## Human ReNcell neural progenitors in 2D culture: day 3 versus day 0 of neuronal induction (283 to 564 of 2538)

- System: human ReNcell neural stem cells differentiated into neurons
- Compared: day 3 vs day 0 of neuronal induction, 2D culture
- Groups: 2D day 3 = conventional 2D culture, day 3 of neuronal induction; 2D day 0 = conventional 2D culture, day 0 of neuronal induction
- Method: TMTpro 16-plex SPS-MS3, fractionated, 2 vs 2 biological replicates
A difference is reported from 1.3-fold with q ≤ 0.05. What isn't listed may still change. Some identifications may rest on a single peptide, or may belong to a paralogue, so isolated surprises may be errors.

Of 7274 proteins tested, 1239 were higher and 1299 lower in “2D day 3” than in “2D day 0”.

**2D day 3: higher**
Optineurin (OPTN) [Q96CV9]: 3-fold; Aldo-keto reductase family 1 member C3 (AKR1C3) [P42330]: 3-fold; Matrix metalloproteinase-15 (MMP15) [P51511]: 3-fold; T-complex protein 1 subunit zeta-2 (CCT6B) [Q92526]: 3-fold; Transcription factor COE2 (EBF2) [Q9HAK2]: 3-fold; Protein prune homolog 2 (PRUNE2) [Q8WUY3]: 3-fold; Serine/threonine-protein kinase DCLK1 (DCLK1) [O15075]: 2.9-fold; Receptor tyrosine-protein kinase erbB-2 (ERBB2) [P04626]: 2.9-fold; Histone deacetylase 5 (HDAC5) [Q9UQL6]: 2.9-fold; Cadherin EGF LAG seven-pass G-type receptor 2 (CELSR2) [Q9HCU4]: 2.9-fold; Four and a half LIM domains protein 1 (FHL1) [Q13642]: 2.9-fold; Leucine-rich repeat-containing protein 4B (LRRC4B) [Q9NT99]: 2.9-fold; Serine/threonine-protein kinase DCLK2 (DCLK2) [Q8N568]: 2.9-fold; ATP-sensitive inward rectifier potassium channel 10 (KCNJ10) [P78508]: 2.9-fold; Glutathione S-transferase A4 (GSTA4) [O15217]: 2.9-fold; Prolow-density lipoprotein receptor-related protein 1 (LRP1) [Q07954]: 2.9-fold; Vasorin (VASN) [Q6EMK4]: 2.9-fold; Neurocalcin-delta (NCALD) [P61601]: 2.9-fold; Protein LBH (LBH) [Q53QV2]: 2.9-fold; Glutathione S-transferase Mu 2 (GSTM2) [P28161]: 2.9-fold; Secretagogin (SCGN) [O76038]: 2.9-fold; Ganglioside GM2 activator (GM2A) [P17900]: 2.9-fold; Pre-B-cell leukemia transcription factor-interacting protein 1 (PBXIP1) [Q96AQ6]: 2.8-fold; Serine/threonine-protein kinase BRSK2 (BRSK2) [Q8IWQ3]: 2.8-fold; Beta-galactosidase-1-like protein (GLB1L) [Q6UWU2]: 2.8-fold; Very low-density lipoprotein receptor (VLDLR) [P98155]: 2.8-fold; Synaptopodin (SYNPO) [Q8N3V7]: 2.8-fold; Microtubule-associated protein 1 light chain 3 alpha (MAP1LC3A) [Q9H492]: 2.8-fold.
Ectonucleotide pyrophosphatase/phosphodiesterase family member 5 (ENPP5) [Q9UJA9]: 2.8-fold; Calbindin (CALB1) [P05937]: 2.8-fold; Protocadherin Fat 3 (FAT3) [Q8TDW7]: 2.8-fold; Ceramide synthase 1 (CERS1) [P27544]: 2.8-fold; Interferon-induced protein with tetratricopeptide repeats 2 (IFIT2) [P09913]: 2.8-fold; C-Jun-amino-terminal kinase-interacting protein 1 (MAPK8IP1) [Q9UQF2]: 2.8-fold; Nebulette (NEBL) [O76041]: 2.8-fold; Oxysterol-binding protein-related protein 2 (OSBPL2) [Q9H1P3]: 2.8-fold; Adenylate kinase 7 (AK7) [Q96M32]: 2.8-fold; Putative hydrolase DDAH2 (DDAH2) [O95865]: 2.8-fold; Myelin proteolipid protein (PLP1) [P60201]: 2.8-fold; Catenin delta-2 (CTNND2) [Q9UQB3]: 2.8-fold; Cyclin-dependent kinase 4 inhibitor C (CDKN2C) [P42773]: 2.8-fold; Golgi-associated plant pathogenesis-related protein 1 (GLIPR2) [Q9H4G4]: 2.8-fold; Cytosolic 10-formyltetrahydrofolate dehydrogenase (ALDH1L1) [O75891]: 2.8-fold; Tenascin-R (TNR) [Q92752]: 2.8-fold; EVI5-like protein (EVI5L) [Q96CN4]: 2.8-fold; Alpha-1-syntrophin (SNTA1) [Q13424]: 2.7-fold; Tripeptidyl-peptidase 1 (TPP1) [O14773]: 2.7-fold; Tubulin beta-4A chain (TUBB4A) [P04350]: 2.7-fold; Aldo-keto reductase family 1 member C1 (AKR1C1) [Q04828]: 2.7-fold; Elongation factor 1-alpha 2 (EEF1A2) [Q05639]: 2.7-fold; Integrin beta-8 (ITGB8) [P26012]: 2.7-fold; Phospholipid phosphatase 3 (PLPP3) [O14495]: 2.7-fold; Rho guanine nucleotide exchange factor 10-like protein (ARHGEF10L) [Q9HCE6]: 2.7-fold; von Willebrand factor A domain-containing protein 5A (VWA5A) [O00534]: 2.7-fold; Transgelin-3 (TAGLN3) [Q9UI15]: 2.7-fold; Integrin beta-4 (ITGB4) [P16144]: 2.7-fold.
Platelet-derived growth factor receptor beta (PDGFRB) [P09619]: 2.7-fold; NAC-alpha domain-containing protein 1 (NACAD) [O15069]: 2.7-fold; Rhombotin-1 (LMO1) [P25800]: 2.6-fold; Microsomal triglyceride transfer protein large subunit (MTTP) [P55157]: 2.6-fold; DNA-binding protein inhibitor ID-4 (ID4) [P47928]: 2.6-fold; Plexin-B1 (PLXNB1) [O43157]: 2.6-fold; Immunoglobulin superfamily member 8 (IGSF8) [Q969P0]: 2.6-fold; Protein RUFY3 (RUFY3) [Q7L099]: 2.6-fold; Early estrogen-induced gene 1 protein (EEIG1) [Q5T9C2]: 2.6-fold; Opioid growth factor receptor-like protein 1 (OGFRL1) [Q5TC84]: 2.6-fold; DBH-like monooxygenase protein 1 (MOXD1) [Q6UVY6]: 2.6-fold; Guanine nucleotide exchange factor DBS (MCF2L) [O15068]: 2.6-fold; Death domain-containing protein 1 (DTHD1) [Q6ZMT9]: 2.6-fold; ADP-ribose glycohydrolase MACROD2 (MACROD2) [A1Z1Q3]: 2.6-fold; Phosphoprotein associated with glycosphingolipid-enriched microdomains 1 (PAG1) [Q9NWQ8]: 2.6-fold; Arylsulfatase A (ARSA) [P15289]: 2.6-fold; Tissue alpha-L-fucosidase (FUCA1) [P04066]: 2.6-fold; Phospholipid-transporting ATPase ABCA1 (ABCA1) [O95477]: 2.6-fold; Oxysterol-binding protein-related protein 7 (OSBPL7) [Q9BZF2]: 2.6-fold; Low-density lipoprotein receptor-related protein 1B (LRP1B) [Q9NZR2]: 2.6-fold; CCN family member 1 (CCN1) [O00622]: 2.6-fold; Lebercilin (LCA5) [Q86VQ0]: 2.6-fold; Transcription elongation factor A protein 2 (TCEA2) [Q15560]: 2.6-fold; Guanylate cyclase soluble subunit beta-1 (GUCY1B1) [Q02153]: 2.6-fold; Neural cell adhesion molecule 1 (NCAM1) [P13591]: 2.6-fold; Adhesion G protein-coupled receptor B2 (ADGRB2) [O60241]: 2.6-fold; SPARC-related modular calcium-binding protein 1 (SMOC1) [Q9H4F8]: 2.6-fold; Kalirin (KALRN) [O60229]: 2.6-fold.
Bis(5'-adenosyl)-triphosphatase (FHIT) [P49789]: 2.6-fold; Dachshund homolog 1 (DACH1) [Q9UI36]: 2.6-fold; Tropomyosin alpha-1 chain (TPM1) [P09493]: 2.6-fold; Interferon regulatory factor 4 (IRF4) [Q15306]: 2.6-fold; E3 ubiquitin-protein ligase Midline-1 (MID1) [O15344]: 2.6-fold; Astrocytic phosphoprotein PEA-15 (PEA15) [Q15121]: 2.5-fold; Ras-related protein Rap-2a (RAP2A) [P10114]: 2.5-fold; Multiple epidermal growth factor-like domains protein 8 (MEGF8) [Q7Z7M0]: 2.5-fold; Protein-glutamine gamma-glutamyltransferase 2 (TGM2) [P21980]: 2.5-fold; Dickkopf-related protein 3 (DKK3) [Q9UBP4]: 2.5-fold; Glutathione hydrolase 1 proenzyme (GGT1) [P19440]: 2.5-fold; Creatine kinase U-type, mitochondrial (CKMT1A) [P12532]: 2.5-fold; Tudor domain-containing protein 7 (TDRD7) [Q8NHU6]: 2.5-fold; Microtubule-associated protein 1 light chain 3 beta (MAP1LC3B) [Q9GZQ8]: 2.5-fold; Phosphatidate cytidylyltransferase 2 (CDS2) [O95674]: 2.5-fold; Ceruloplasmin (CP) [P00450]: 2.5-fold; Epidermal growth factor receptor (EGFR) [P00533]: 2.5-fold; Splicing regulator ARVCF (ARVCF) [O00192]: 2.5-fold; DnaJ homolog subfamily B member 2 (DNAJB2) [P25686]: 2.5-fold; Ephrin type-A receptor 7 (EPHA7) [Q15375]: 2.5-fold; Zinc finger protein 385D (ZNF385D) [Q9H6B1]: 2.5-fold; Kinesin heavy chain isoform 5A (KIF5A) [Q12840]: 2.5-fold; Immunoglobulin superfamily DCC subclass member 4 (IGDCC4) [Q8TDY8]: 2.5-fold; Semaphorin-6D (SEMA6D) [Q8NFY4]: 2.5-fold; Phosphoglucomutase-like protein 5 (PGM5) [Q15124]: 2.5-fold; NAD-dependent protein deacetylase sirtuin-2 (SIRT2) [Q8IXJ6]: 2.5-fold; Leucine-rich repeat transmembrane protein FLRT3 (FLRT3) [Q9NZU0]: 2.5-fold; Glypican-1 (GPC1) [P35052]: 2.5-fold.
Plexin-B3 (PLXNB3) [Q9ULL4]: 2.5-fold; Collagen alpha-1(XXVI) chain (COL26A1) [Q96A83]: 2.5-fold; Glutaredoxin-1 (GLRX) [P35754]: 2.5-fold; Protocadherin beta-9 (PCDHB9) [Q9Y5E1]: 2.5-fold; VPS10 domain-containing receptor SorCS2 (SORCS2) [Q96PQ0]: 2.5-fold; Glutamate receptor 1 (GRIA1) [P42261]: 2.5-fold; Myotubularin-related protein 11 (MTMR11) [A4FU01]: 2.5-fold; Electrogenic sodium bicarbonate cotransporter 1 (SLC4A4) [Q9Y6R1]: 2.4-fold; TOM1-like protein 2 (TOM1L2) [Q6ZVM7]: 2.4-fold; TSC22 domain family protein 4 (TSC22D4) [Q9Y3Q8]: 2.4-fold; Receptor-type tyrosine-protein phosphatase F (PTPRF) [P10586]: 2.4-fold; Tropomodulin-1 (TMOD1) [P28289]: 2.4-fold; Dihydropyrimidinase-related protein 1 (CRMP1) [Q14194]: 2.4-fold; Serine/threonine-protein kinase PAK 3 (PAK3) [O75914]: 2.4-fold; Alpha-N-acetylgalactosaminidase (NAGA) [P17050]: 2.4-fold; Receptor tyrosine-protein kinase erbB-4 (ERBB4) [Q15303]: 2.4-fold; Vang-like protein 2 (VANGL2) [Q9ULK5]: 2.4-fold; Monocarboxylate transporter 8 (SLC16A2) [P36021]: 2.4-fold; VWFA and cache domain-containing protein 1 (CACHD1) [Q5VU97]: 2.4-fold; Sodium- and chloride-dependent GABA transporter 3 (SLC6A11) [P48066]: 2.4-fold; Transforming growth factor beta-1-induced transcript 1 protein (TGFB1I1) [O43294]: 2.4-fold; Neogenin (NEO1) [Q92859]: 2.4-fold; Plexin-A2 (PLXNA2) [O75051]: 2.4-fold; Zinc finger and BTB domain-containing protein 18 (ZBTB18) [Q99592]: 2.4-fold; Alpha-L-iduronidase (IDUA) [P35475]: 2.4-fold; NMDA receptor synaptonuclear signaling and neuronal migration factor (NSMF) [Q6X4W1]: 2.4-fold; Ras-related protein Rab-3D (RAB3D) [O95716]: 2.4-fold; Mitogen-activated protein kinase 11 (MAPK11) [Q15759]: 2.4-fold.
COUP transcription factor 1 (NR2F1) [P10589]: 2.4-fold.

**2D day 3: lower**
Mitochondrial tRNA methylthiotransferase CDK5RAP1 (CDK5RAP1) [Q96SZ6]: 2.9-fold; DNA replication licensing factor MCM5 (MCM5) [P33992]: 2.9-fold; Integrin alpha-4 (ITGA4) [P13612]: 2.9-fold; Kinetochore protein Spc24 (SPC24) [Q8NBT2]: 2.9-fold; CD320 antigen (CD320) [Q9NPF0]: 2.9-fold; EEF1A lysine methyltransferase 4 (EEF1AKMT4) [P0DPD7]: 2.9-fold; Arf-GAP with Rho-GAP domain, ANK repeat and PH domain-containing protein 3 (ARAP3) [Q8WWN8]: 2.9-fold; Ribosome assembly protein METTL17, mitochondrial (METTL17) [Q9H7H0]: 2.9-fold; Osteopontin (SPP1) [P10451]: 2.9-fold; Sodium-coupled neutral amino acid symporter 1 (SLC38A1) [Q9H2H9]: 2.9-fold; Protein sprouty homolog 1 (SPRY1) [O43609]: 2.8-fold; Amyloid-beta A4 precursor protein-binding family A member 3 (APBA3) [O96018]: 2.8-fold; Hexokinase-2 (HK2) [P52789]: 2.8-fold; Zinc finger protein 217 (ZNF217) [O75362]: 2.8-fold; Dimethyladenosine transferase 2, mitochondrial (TFB2M) [Q9H5Q4]: 2.8-fold; FRAS1-related extracellular matrix protein 2 (FREM2) [Q5SZK8]: 2.8-fold; DNA replication licensing factor MCM7 (MCM7) [P33993]: 2.8-fold; Centromere protein O (CENPO) [Q9BU64]: 2.8-fold.
DNA replication licensing factor MCM6 (MCM6) [Q14566]: 2.8-fold; ATP-citrate synthase (ACLY) [P53396]: 2.8-fold; Prolyl 3-hydroxylase OGFOD1 (OGFOD1) [Q8N543]: 2.8-fold; Condensin complex subunit 1 (NCAPD2) [Q15021]: 2.8-fold; Wee1-like protein kinase (WEE1) [P30291]: 2.8-fold; DNA polymerase delta subunit 3 (POLD3) [Q15054]: 2.8-fold; Jupiter microtubule associated homolog 1 (JPT1) [Q9UK76]: 2.7-fold; PMS1 protein homolog 1 (PMS1) [P54277]: 2.7-fold; Serine protease FAM111B (FAM111B) [Q6SJ93]: 2.7-fold; Ribosomal oxygenase 2 (RIOX2) [Q8IUF8]: 2.7-fold; Centromere protein X (CENPX) [A8MT69]: 2.7-fold; DNA replication complex GINS protein PSF3 (GINS3) [Q9BRX5]: 2.7-fold; DNA polymerase delta subunit 2 (POLD2) [P49005]: 2.7-fold; Ribosomal RNA small subunit methyltransferase NEP1 (EMG1) [Q92979]: 2.7-fold; Fibulin-1 (FBLN1) [P23142]: 2.7-fold; DNA (cytosine-5)-methyltransferase 1 (DNMT1) [P26358]: 2.7-fold; SIN3-HDAC complex-associated factor (SINHCAF) [Q9NP50]: 2.7-fold; Threonylcarbamoyl-AMP synthase (YRDC) [Q86U90]: 2.7-fold.
Probable ATP-dependent RNA helicase DDX47 (DDX47) [Q9H0S4]: 2.7-fold; Condensin complex subunit 3 (NCAPG) [Q9BPX3]: 2.7-fold; MORF4 family-associated protein 1 (MRFAP1) [Q9Y605]: 2.6-fold; U3 small nucleolar RNA-associated protein 25 homolog (UTP25) [Q68CQ4]: 2.6-fold; Long-chain-fatty-acid--CoA ligase 4 (ACSL4) [O60488]: 2.6-fold; Adenylate kinase isoenzyme 6 (AK6) [Q9Y3D8]: 2.6-fold; Protein CIP2A (CIP2A) [Q8TCG1]: 2.6-fold; Neutral amino acid transporter B(0) (SLC1A5) [Q15758]: 2.6-fold; DNA replication licensing factor MCM3 (MCM3) [P25205]: 2.6-fold; Clustered mitochondria protein homolog (CLUH) [O75153]: 2.6-fold; DNA polymerase delta catalytic subunit (POLD1) [P28340]: 2.6-fold; Dimethyladenosine transferase (DIMT1) [Q9UNQ2]: 2.6-fold; Nucleolar RNA helicase 2 (DDX21) [Q9NR30]: 2.6-fold; Mitotic-spindle organizing protein 2A (MZT2A) [Q6P582]: 2.5-fold; Transcription termination factor 3, mitochondrial (MTERF3) [Q96E29]: 2.5-fold; Uracil-DNA glycosylase (UNG) [P13051]: 2.5-fold; Nitric oxide-associated protein 1 (NOA1) [Q8NC60]: 2.5-fold; BRCA2 and CDKN1A-interacting protein (BCCIP) [Q9P287]: 2.5-fold.
28S rRNA (uridine-N(3))-methyltransferase (SPOUT1) [Q5T280]: 2.5-fold; Y-box-binding protein 3 (YBX3) [P16989]: 2.5-fold; Protein CMSS1 (CMSS1) [Q9BQ75]: 2.5-fold; Adhesion G protein-coupled receptor E5 (ADGRE5) [P48960]: 2.5-fold; Homologous recombination OB-fold protein (HROB) [Q8N3J3]: 2.5-fold; Alpha-1,6-mannosylglycoprotein 6-beta-N-acetylglucosaminyltransferase A (MGAT5) [Q09328]: 2.5-fold; Growth factor receptor-bound protein 10 (GRB10) [Q13322]: 2.5-fold; Ubiquitin-associated protein 2 (UBAP2) [Q5T6F2]: 2.5-fold; Thioredoxin domain-containing protein 9 (TXNDC9) [O14530]: 2.5-fold; DNA-directed RNA polymerase, mitochondrial (POLRMT) [O00411]: 2.5-fold; Dimethyladenosine transferase 1, mitochondrial (TFB1M) [Q8WVM0]: 2.5-fold; La-related protein 4 (LARP4) [Q71RC2]: 2.5-fold; Chromodomain-helicase-DNA-binding protein 1 (CHD1) [O14646]: 2.5-fold; Mitochondrial assembly of ribosomal large subunit protein 1 (MALSU1) [Q96EH3]: 2.5-fold; mRNA turnover protein 4 homolog (MRTO4) [Q9UKD2]: 2.5-fold; H/ACA ribonucleoprotein complex non-core subunit NAF1 (NAF1) [Q96HR8]: 2.4-fold; DNA excision repair protein ERCC-6-like (ERCC6L) [Q2NKX8]: 2.4-fold; Mitochondrial import inner membrane translocase subunit Tim17-A (TIMM17A) [Q99595]: 2.4-fold.
Core-binding factor subunit beta (CBFB) [Q13951]: 2.4-fold; Triple functional domain protein (TRIO) [O75962]: 2.4-fold; Nuclear factor erythroid 2-related factor 2 (NFE2L2) [Q16236]: 2.4-fold; Midasin (MDN1) [Q9NU22]: 2.4-fold; Ethanolamine kinase 1 (ETNK1) [Q9HBU6]: 2.4-fold; ATP-dependent RNA helicase DHX33 (DHX33) [Q9H6R0]: 2.4-fold; Pseudouridylate synthase TRUB2, mitochondrial (TRUB2) [O95900]: 2.4-fold; Histone-lysine N-methyltransferase, H3 lysine-79 specific (DOT1L) [Q8TEK3]: 2.4-fold; Uncharacterized protein C14orf119 (C14orf119) [Q9NWQ9]: 2.4-fold; Mini-chromosome maintenance complex-binding protein (MCMBP) [Q9BTE3]: 2.4-fold; 3-hydroxy-3-methylglutaryl-coenzyme A reductase (HMGCR) [P04035]: 2.4-fold; Cell growth regulator with EF hand domain protein 1 (CGREF1) [Q99674]: 2.4-fold; Fatty acyl-CoA reductase 1 (FAR1) [Q8WVX9]: 2.3-fold; Probable ATP-dependent RNA helicase DDX10 (DDX10) [Q13206]: 2.3-fold; Retinoblastoma-associated protein (RB1) [P06400]: 2.3-fold; LON peptidase N-terminal domain and RING finger protein 2 (LONRF2) [Q1L5Z9]: 2.3-fold; Gem-associated protein 4 (GEMIN4) [P57678]: 2.3-fold; High affinity cationic amino acid transporter 1 (SLC7A1) [P30825]: 2.3-fold.
Monofunctional C1-tetrahydrofolate synthase, mitochondrial (MTHFD1L) [Q6UB35]: 2.3-fold; WD repeat-containing protein 74 (WDR74) [Q6RFH5]: 2.3-fold; Lysine-rich nucleolar protein 1 (KNOP1) [Q1ED39]: 2.3-fold; Transferrin receptor protein 1 (TFRC) [P02786]: 2.3-fold; DNA oxidative demethylase ALKBH2 (ALKBH2) [Q6NS38]: 2.3-fold; Protein TANC1 (TANC1) [Q9C0D5]: 2.3-fold; TBC1 domain family member 4 (TBC1D4) [O60343]: 2.3-fold; Translation initiation factor eIF2 assembly protein (CDC123) [O75794]: 2.3-fold; Mitochondrial import inner membrane translocase subunit Tim8 B (TIMM8B) [Q9Y5J9]: 2.3-fold; Regulator of G-protein signaling 10 (RGS10) [O43665]: 2.3-fold; Probable ATP-dependent RNA helicase DDX49 (DDX49) [Q9Y6V7]: 2.3-fold; cAMP-dependent protein kinase type I-alpha regulatory subunit (PRKAR1A) [P10644]: 2.3-fold; Nucleolar complex protein 4 homolog (NOC4L) [Q9BVI4]: 2.3-fold; Cyclin-dependent kinase 2 (CDK2) [P24941]: 2.3-fold; UDP-N-acetylhexosamine pyrophosphorylase (UAP1) [Q16222]: 2.3-fold; Discoidin, CUB and LCCL domain-containing protein 2 (DCBLD2) [Q96PD2]: 2.3-fold; Alpha-1,3-mannosyl-glycoprotein 2-beta-N-acetylglucosaminyltransferase (MGAT1) [P26572]: 2.3-fold; DNA-directed RNA polymerase I subunit RPA34 (POLR1G) [O15446]: 2.3-fold.
Bifunctional 3'-5' exonuclease/ATP-dependent helicase WRN (WRN) [Q14191]: 2.2-fold; CCHC-type zinc finger nucleic acid binding protein (CNBP) [P62633]: 2.2-fold; Carbonic anhydrase 12 (CA12) [O43570]: 2.2-fold; Guanine nucleotide-binding protein-like 3-like protein (GNL3L) [Q9NVN8]: 2.2-fold; DNA annealing helicase and endonuclease ZRANB3 (ZRANB3) [Q5FWF4]: 2.2-fold; Protein LTV1 homolog (LTV1) [Q96GA3]: 2.2-fold; GTPase Era, mitochondrial (ERAL1) [O75616]: 2.2-fold; BTB/POZ domain-containing adapter for CUL3-mediated RhoA degradation protein 3 (KCTD10) [Q9H3F6]: 2.2-fold; Asparagine synthetase [glutamine-hydrolyzing] (ASNS) [P08243]: 2.2-fold; Deoxyhypusine synthase (DHPS) [P49366]: 2.2-fold; Ribosome biogenesis protein NOP53 (NOP53) [Q9NZM5]: 2.2-fold; Nucleolar GTP-binding protein 2 (GNL2) [Q13823]: 2.2-fold; DDB1- and CUL4-associated factor 13 (DCAF13) [Q9NV06]: 2.2-fold; Synaptogyrin-2 (SYNGR2) [O43760]: 2.2-fold; Structural maintenance of chromosomes protein 4 (SMC4) [Q9NTJ3]: 2.2-fold; Ras-related protein Rab-34 (RAB34) [Q9BZG1]: 2.2-fold; Nucleolar protein 12 (NOL12) [Q9UGY1]: 2.2-fold; Protein AF1q (MLLT11) [Q13015]: 2.2-fold.
Mitogen-activated protein kinase kinase kinase 1 (MAP3K1) [Q13233]: 2.2-fold; Protein Shroom2 (SHROOM2) [Q13796]: 2.2-fold; Activator of basal transcription 1 (ABT1) [Q9ULW3]: 2.2-fold; Sodium-dependent multivitamin transporter (SLC5A6) [Q9Y289]: 2.2-fold; E3 ubiquitin-protein ligase RNF138 (RNF138) [Q8WVD3]: 2.2-fold; Coiled-coil domain-containing protein 86 (CCDC86) [Q9H6F5]: 2.2-fold; Transcription termination factor 2 (TTF2) [Q9UNY4]: 2.2-fold; Mitochondrial ribosome and complex I assembly factor AltMIEF1 (MIEF1) [L0R8F8]: 2.2-fold; DNA-directed RNA polymerase I subunit RPA2 (POLR1B) [Q9H9Y6]: 2.2-fold; Ribosomal protein eL22-like (RPL22L1) [Q6P5R6]: 2.2-fold; Exosome RNA helicase MTR4 (MTREX) [P42285]: 2.1-fold; WD repeat-containing protein 43 (WDR43) [Q15061]: 2.1-fold; Ribosome biogenesis protein WDR12 (WDR12) [Q9GZL7]: 2.1-fold; Polyadenylate-binding protein-interacting protein 2 (PAIP2) [Q9BPZ3]: 2.1-fold; Transcription factor BTF3 (BTF3) [P20290]: 2.1-fold.